## SLC7A1 High affinity cationic amino acid transporter 1 in Homo sapiens [P30825] (entries 1 to 228 of 686)

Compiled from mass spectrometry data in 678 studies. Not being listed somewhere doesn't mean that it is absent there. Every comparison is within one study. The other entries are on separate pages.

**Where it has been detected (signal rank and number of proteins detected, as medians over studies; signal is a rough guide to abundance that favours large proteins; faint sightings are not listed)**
* T-ALL cells	rank 340 of 2100 (1 study)
* SK-MEL-239 cells	rank 520 of 4700 (1 study)
* IMR-90 cells	rank 890 of 7500 (1 study)
* BLM cells	rank 960 of 7700 (1 study)
* SCC-25 cells	rank 690 of 3300 (1 study)
* BE(2)-C cells	rank 1100 of 7400 (1 study)
* OV231 cells	rank 1000 of 7200 (1 study)
* SK-MEL-147 cells	rank 1100 of 8000 (1 study)
* soleus muscle	rank 980 of 5800 (1 study)
* EGI-1 cells	rank 990 of 5800 (1 study)
* COR-L24 cells	rank 1200 of 8500 (1 study)
* LX-2 cells	rank 1100 of 7300 (2 studies, 1100 to 1200)
* CD8+ T cells	rank 720 of 2900 (1 study)
* SW1990 cells	rank 1200 of 7000 (1 study)
* MEG-01 cells	rank 1300 of 7400 (1 study)
* adipose-derived stem cells	rank 860 of 3100 (1 study)
* T-REx-293 cells	rank 1500 of 8900 (1 study)
* melanoma cells	rank 1400 of 7400 (1 study)
* PEO1 cells	rank 1300 of 6300 (1 study)
* olfactory neuroepithelial cells	rank 880 of 2900 (1 study)
* H460 cells	rank 1300 of 6500 (1 study)
* SK-N-BE(2) cells	rank 1400 of 7600 (1 study)
* limbal epithelial stem cells	rank 1100 of 4100 (1 study)
* 1BR3-hTERT cells	rank 1400 of 7400 (1 study)
* CaOV3 cells	rank 1200 of 5000 (1 study)
* H4 cells	rank 1200 of 5100 (1 study)
* N/TERT-1 keratinocytes	rank 1400 of 6900 (1 study)
* Flp-In T-REx 293 cells	rank 1600 of 8300 (1 study)
* iPSC-derived midbrain progenitor cells	rank 1400 of 6700 (1 study)
* fibroblasts	rank 1300 of 5700 (6 studies, 760 to 3800)
* SW1463 cells	rank 1600 of 8600 (1 study)
* AMO-1 cells	rank 1300 of 5300 (1 study)
* prostate cancer cells	rank 1700 of 8400 (2 studies, 1600 to 1800)
* KM12SM cells	rank 1500 of 6700 (1 study)
* MNT-1 cells	rank 1500 of 5800 (2 studies, 1200 to 1800)
* MelJuSo cells	rank 1400 of 5000 (2 studies, 440 to 2300)
* KYSE-270 cells	rank 1800 of 8300 (1 study)
* MKL-1 cells (Homo sapiens with Merkel cell polyomavirus)	rank 1300 of 3900 (1 study)
* NCI-H292 cells	rank 1600 of 6000 (1 study)
* Jurkat cells	rank 1700 of 6700 (10 studies, middle half 1400 to 2100)
* KM12 cells	rank 1700 of 6700 (1 study)
* T2 cells	rank 1400 of 4700 (1 study)
* MV4-11 cells	rank 1700 of 6300 (6 studies, 1100 to 5000)
* SW620 cells	rank 1700 of 6800 (3 studies, 1700 to 2700)
* iPSC-derived endothelial cells	rank 1700 of 6700 (1 study)
* bone marrow stromal stem cells	rank 1300 of 3700 (1 study)
* SaOS-2 cells	rank 1600 of 5400 (2 studies, 1600 to 1700)
* patient-derived tumoroids	rank 1800 of 6600 (1 study)
* HSMM-C3 cells	rank 1500 of 4100 (1 study)
* A673 cells	rank 1800 of 6300 (1 study)
* hepatocyte-like cells	rank 1300 of 3300 (1 study)
* LNCaP cells	rank 1800 of 6300 (5 studies, 890 to 4400)
* SiHa cells (Homo sapiens with Human papillomavirus type 16)	rank 1400 of 3900 (1 study)
* induced pluripotent stem cells	rank 2100 of 7800 (11 studies, middle half 1700 to 2900)
* OV81.2 cells	rank 2000 of 7200 (1 study)
* PSN1 cells	rank 2200 of 8900 (1 study)
* bone marrow reticulocytes	rank 980 of 1700 (1 study)
* H441 cells	rank 2000 of 7600 (3 studies, 1300 to 2600)
* hepatic stellate cells	rank 1900 of 6400 (1 study)
* HEK293 Flp-In cells	rank 2200 of 8400 (1 study)
* H1299 cells	rank 2100 of 7500 (2 studies, 1700 to 2500)
* SF188 cells	rank 1300 of 2800 (1 study)
* THP-1 cells	rank 1900 of 6100 (10 studies, middle half 1300 to 2900)
* prostate tumor orthograft (Homo sapiens with Mus musculus)	rank 1300 of 2700 (1 study)
* U-87 MG cells	rank 2200 of 7900 (2 studies, 810 to 3500)
* HSC-6 cells	rank 1400 of 3200 (1 study)
* BT-549 cells	rank 1800 of 5400 (2 studies, 460 to 3200)
* HCT-15 cells	rank 1900 of 5900 (2 studies, 1200 to 2600)
* IMR-32 cells	rank 1400 of 3200 (1 study)
* glioblastoma stem cells	rank 1200 of 2500 (1 study)
* SW480 cells	rank 2200 of 7400 (6 studies, 1200 to 2900)
* diffuse intrinsic pontine glioma cells	rank 1300 of 2600 (1 study)
* MDA-MB-231 cells	rank 1800 of 4900 (23 studies, middle half 1400 to 2500)
* OVCAR-8 cells	rank 2000 of 6300 (2 studies, 1900 to 2200)
* T24 cells	rank 2000 of 6400 (2 studies, 2000 to 2100)
* skin organoid epidermis	rank 2200 of 7100 (1 study)
* pancreatic cancer cells	rank 2100 of 6300 (3 studies, 1400 to 3800)
* LPS141 cells	rank 2100 of 6600 (1 study)
* ES-2 cells	rank 1800 of 4800 (1 study)
* prostate cancer organoids	rank 2200 of 7100 (1 study)
* HMC3 cells	rank 2400 of 8100 (2 studies, 1200 to 3600)
* AC16 cells	rank 2100 of 6500 (2 studies, 1500 to 2800)
* A375R cells	rank 2000 of 5600 (1 study)
* KM12C cells	rank 2200 of 6800 (1 study)
* blood	rank 1600 of 3400 (1 study)
* colorectal cancer organoids	rank 2100 of 6300 (2 studies, 1600 to 2600)
* cardiac organoids	rank 1600 of 3400 (1 study)
* HT-29 cells	rank 2400 of 8300 (4 studies, 2100 to 4500)
* 92-1 cells	rank 1500 of 2900 (1 study)
* A431 cells	rank 2400 of 7900 (3 studies, 1500 to 2600)
* pancreatic duct-like organoids	rank 1700 of 3900 (1 study)
* HAP1 cells	rank 2300 of 7100 (11 studies, middle half 2200 to 3300)
* HFE145 cells	rank 1400 of 2400 (1 study)
* iPSC-derived astrocytes (Homo sapiens with JC polyomavirus)	rank 2400 of 7600 (1 study)
* astrocytes	rank 2100 of 5600 (1 study)
* LS174T cells	rank 2200 of 6000 (1 study)
* BJ-5ta cells	rank 2200 of 6400 (1 study)
* MIA PaCa-2 cells	rank 2300 of 6400 (6 studies, 1300 to 3300)
* HaCaT cells	rank 2400 of 7500 (4 studies, 2000 to 3800)
* foreskin fibroblasts	rank 2400 of 7200 (1 study)
* lymphoma cell lines	rank 2700 of 9100 (1 study)
* H4 neuroglioma cells	rank 1700 of 3500 (1 study)
* HL-60 cells	rank 2200 of 5700 (3 studies, 1200 to 3400)
* esophagus	rank 1800 of 3900 (2 studies, 510 to 3100)
* OE19 cells	rank 1700 of 3200 (1 study)
* iPSC-derived neurons	rank 2400 of 6900 (5 studies, 1300 to 3000)
* SU.86.86 cells	rank 2600 of 7900 (1 study)
* SK-HEP-1 cells	rank 1800 of 3600 (1 study)
* B-ALL cells	rank 1300 of 1800 (1 study)
* HEK293T cells	rank 2200 of 5800 (33 studies, middle half 1400 to 2700)
* QBI-293 cells	rank 2500 of 7000 (1 study)
* OVCAR-3 cells	rank 2800 of 8700 (2 studies, 2200 to 3300)
* K029A cells	rank 2400 of 6600 (1 study)
* HFFF2 cells (Homo sapiens with Human betaherpesvirus 5)	rank 2500 of 6800 (1 study)
* HPNE cells	rank 2100 of 4900 (1 study)
* liver sinusoidal endothelial cells	rank 2500 of 6800 (1 study)
* iPSC-derived cardiomyocyte differentiation culture	rank 2000 of 4400 (1 study)
* ARPE-19 cells	rank 2400 of 6600 (2 studies, 1600 to 3300)
* Ramos cells	rank 2400 of 6600 (3 studies, 2100 to 2900)
* cultured cancer cells	rank 2800 of 8300 (1 study)
* HEK293 cells	rank 2500 of 6800 (36 studies, middle half 2000 to 3000)
* SNU-387 cells	rank 2400 of 6300 (2 studies, 520 to 4300)
* MCF-7 cells	rank 2500 of 6400 (15 studies, middle half 2000 to 2800)
* organotypic epidermis	rank 2500 of 6700 (1 study)
* fibroblasts (Homo sapiens with Murine respirovirus)	rank 2600 of 7300 (1 study)
* SK-OV-3 cells	rank 2100 of 4900 (2 studies, 1400 to 2900)
* pancreatic stellate cells	rank 2000 of 4200 (1 study)
* Merkel cell carcinoma xenograft tumor (Homo sapiens with Mus musculus)	rank 3200 of 11000 (1 study)
* UPMD2 cells	rank 1700 of 3200 (1 study)
* UPMM2 cells	rank 1700 of 3000 (1 study)
* cervical squamous cell carcinoma cells	rank 2500 of 6300 (1 study)
* H1688 cells	rank 1500 of 2200 (1 study)
* PNT1A cells	rank 2300 of 5300 (1 study)
* MOLT-4 cells	rank 2400 of 5600 (2 studies, 2300 to 2500)
* LS180 cells	rank 3300 of 11000 (1 study)
* MCF10A cells	rank 2600 of 6800 (6 studies, 900 to 3600)
* transplanted colon organoids	rank 2200 of 4700 (1 study)
* brain endothelial cells	rank 2900 of 8500 (1 study)
* trophectoderm-like cells	rank 3000 of 8600 (1 study)
* 3D bone model	rank 1900 of 3300 (1 study)
* U2OS cells	rank 2600 of 6500 (10 studies, middle half 2300 to 3100)
* A2780 cells	rank 2800 of 7300 (3 studies, 1300 to 3600)
* pelvis	rank 2400 of 5400 (1 study)
* Huh7 xenograft tumor (Homo sapiens with Mus musculus)	rank 2100 of 4400 (1 study)
* CD4+ T cells	rank 2800 of 7700 (2 studies, 1400 to 4200)
* pluripotent stem cells	rank 2400 of 5600 (1 study)
* DAOY cells	rank 2500 of 5900 (2 studies, 2300 to 2700)
* A375 cells	rank 2500 of 6000 (13 studies, middle half 1900 to 3100)
* HEK293A cells	rank 2100 of 4400 (1 study)
* VL-17A cells	rank 2600 of 6100 (1 study)
* mesangial cells	rank 2700 of 6800 (1 study)
* umbilical vein endothelial cells	rank 2500 of 5900 (3 studies, 2400 to 3800)
* induced neurons	rank 3100 of 8700 (2 studies, 1900 to 4200)
* MKN45 cells	rank 1600 of 2400 (1 study)
* Capan-2 cells	rank 2300 of 4900 (1 study)
* NCI-H1975 cells	rank 2900 of 7900 (1 study)
* gastric cancer cell lines	rank 2900 of 7500 (1 study)
* Ewing sarcoma cells	rank 2800 of 7300 (1 study)
* HFFF2 cells	rank 2700 of 6700 (1 study)
* skin fibroblasts	rank 2200 of 4500 (6 studies, 760 to 2500)
* SNU-C5 cells (Homo sapiens with Escherichia coli)	rank 3200 of 9100 (1 study)
* jejunal enteroids	rank 2700 of 6700 (1 study)
* CD8+ CAR-T cells	rank 2700 of 6400 (1 study)
* iPSC-derived macrophages	rank 3200 of 9100 (1 study)
* keratinocytes	rank 2100 of 4000 (3 studies, 1500 to 2600)
* SIG-M5 cells	rank 2600 of 5800 (1 study)
* SH-SY5Y cells	rank 2900 of 7500 (12 studies, middle half 2500 to 3200)
* KCNR cells	rank 3200 of 8700 (1 study)
* LNCaP AI cells	rank 2800 of 6700 (1 study)
* cancer-associated fibroblasts	rank 2700 of 6400 (1 study)
* head and neck squamous cell carcinoma tumor	rank 3300 of 9200 (1 study)
* OCI-AML2 cells	rank 2500 of 5200 (2 studies, 1500 to 3400)
* DU145 cells	rank 2700 of 6200 (2 studies)
* pelvis bone marrow	rank 2500 of 5500 (1 study)
* MAST109 cells	rank 3200 of 8700 (1 study)
* neural progenitor cells	rank 3000 of 7500 (2 studies, 2800 to 3100)
* Mast97 cells	rank 3200 of 8700 (1 study)
* PLB-985 cells	rank 2600 of 5900 (1 study)
* hematopoietic stem cells	rank 2000 of 3500 (1 study)
* frontal lobe	rank 1900 of 3000 (1 study)
* NCI-H660 cells	rank 3400 of 9500 (1 study)
* LUHMES cells	rank 2400 of 4700 (2 studies, 2300 to 2400)
* VCaP cells	rank 2900 of 7100 (1 study)
* SNU-C5 cells	rank 3100 of 8000 (1 study)
* CuFi-5 cells	rank 2100 of 3700 (1 study)
* SUM159PT cells	rank 2700 of 6000 (4 studies, 2100 to 3500)
* PeTa cells	rank 2100 of 3700 (1 study)
* Caco-2 cells	rank 3000 of 7100 (2 studies, 1500 to 4400)
* dermal fibroblasts	rank 2600 of 5300 (10 studies, middle half 1900 to 3300)
* DLD-1 cells	rank 2900 of 6600 (5 studies, 1100 to 3400)
* HCT116 cells	rank 2800 of 6500 (18 studies, middle half 2300 to 3600)
* SW480 and SW620 cells	rank 2100 of 3700 (1 study)
* iPSC-derived astrocytes	rank 2900 of 6900 (3 studies, 1300 to 4400)
* vertebra	rank 2700 of 5700 (1 study)
* NCI-H1568 cells	rank 3000 of 7200 (1 study)
* 22Rv1 cells	rank 2700 of 6000 (5 studies, 1100 to 4300)
* SCaBER cells	rank 2600 of 5400 (1 study)
* NB1 cells	rank 3300 of 8300 (2 studies, 2200 to 4300)
* SK-BR-3 cells	rank 2700 of 5600 (1 study)
* colorectal tumor	rank 3200 of 8000 (2 studies, 2500 to 4000)
* UPMM3 cells	rank 2000 of 3200 (1 study)
* PL-21 cells	rank 2700 of 5700 (1 study)
* SW48 cells	rank 2100 of 3400 (1 study)
* NCI-H2030 cells	rank 2900 of 6200 (1 study)
* HepG2 cells	rank 3100 of 7200 (15 studies, middle half 2600 to 3300)
* AML cells	rank 2800 of 6200 (2 studies, 2500 to 3200)
* Mono-Mac-6 cells	rank 2800 of 6000 (1 study)
* NALM-6 cells	rank 3300 of 8100 (1 study)
* stem cell-derived cerebral organoids	rank 2700 of 5600 (1 study)
* Kasumi-1 cells	rank 2400 of 4500 (1 study)
* PC-3 cells	rank 3000 of 6900 (5 studies, 1900 to 5800)
* bladder cancer cell lines	rank 2600 of 4900 (1 study)
* A549 cells (Homo sapiens with Simian adenovirus Y25 with Severe acute respiratory syndrome coronavirus 2)	rank 2900 of 6400 (1 study)
* vertebra bone marrow	rank 2700 of 5400 (1 study)
* astrocytes (Homo sapiens with Human immunodeficiency virus 1 with Severe acute respiratory syndrome coronavirus 2)	rank 2800 of 5600 (1 study)
* Panc-1 cells	rank 3300 of 7800 (3 studies, 2700 to 4400)
* A549 cells	rank 3200 of 7400 (12 studies, middle half 2000 to 3900)
* IGROV1 cells	rank 2700 of 5200 (1 study)
* N/TERT keratinocytes	rank 2600 of 4700 (1 study)
* glioblastoma cells	rank 3200 of 7200 (3 studies, 2300 to 4400)
* MO3.13 cells	rank 2100 of 3200 (1 study)
* astrocytes (Homo sapiens with Severe acute respiratory syndrome coronavirus 2)	rank 2800 of 5600 (1 study)
* HPAF-II cells	rank 2600 of 4900 (1 study)
* MM6 cells	rank 2900 of 5900 (1 study)
* HFF-1 cells	rank 3000 of 6500 (2 studies, 2500 to 3600)
* CD4+ CAR-T cells	rank 2700 of 5100 (1 study)
* HMy2.C1R cells	rank 3300 of 7700 (1 study)
* U1 cells (Homo sapiens with Human immunodeficiency virus 1)	rank 3100 of 6400 (1 study)